== Homo sapiens B2RDD7 (Protein arginine N-methyltransferase 5) ==

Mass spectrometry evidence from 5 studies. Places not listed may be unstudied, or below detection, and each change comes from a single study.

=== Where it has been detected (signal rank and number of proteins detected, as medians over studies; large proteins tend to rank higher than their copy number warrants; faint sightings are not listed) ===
• coronary artery smooth muscle cells | no. 1500 of 3600 (2 studies, 1400 to 1500)
• blood platelets | no. 1700 of 4100 (1 study)
• hTERT-BJ-5ta fibroblasts | no. 1300 of 2300 (1 study)

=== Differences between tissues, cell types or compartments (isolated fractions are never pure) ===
• blood vessels vs alveoli, in laser-microdissected formalin-fixed paraffin-embedded lung sections from people with idiopathic pulmonary fibrosis: 2.1-fold lower (n=3)